Title: PPP1R12A – Protein phosphatase 1 regulatory subunit, Cavia porcellus

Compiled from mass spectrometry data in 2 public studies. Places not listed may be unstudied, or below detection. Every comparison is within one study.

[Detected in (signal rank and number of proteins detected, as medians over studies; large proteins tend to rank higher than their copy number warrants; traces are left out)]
- choroid	no. 150 of 6700 (1 study)
- sclera	no. 500 of 6100 (1 study)
- retina	no. 2400 of 6600 (1 study)

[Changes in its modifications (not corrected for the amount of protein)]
- S299 phosphorylation (XP_003475988.1): left ventricle free wall of guinea pig hearts; aortic constriction plus isoproterenol heart failure vs sham control: 1.4-fold higher (n=4)